NFKBIE (ANK_REP_REGION domain-containing protein) in Gallus gallus

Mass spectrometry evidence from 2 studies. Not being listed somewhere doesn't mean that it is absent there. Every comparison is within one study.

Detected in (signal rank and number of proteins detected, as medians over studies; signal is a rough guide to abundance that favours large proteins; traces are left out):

• brain | #470 of 6300 (1 study)

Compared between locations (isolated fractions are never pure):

• Gallus gallus embryo cells | migrasomes (collagen) vs cell body | 1.5-fold lower (n=3)
• Gallus gallus embryo cells | migrasomes (trypsin) vs cell body | 1.5-fold lower (n=2)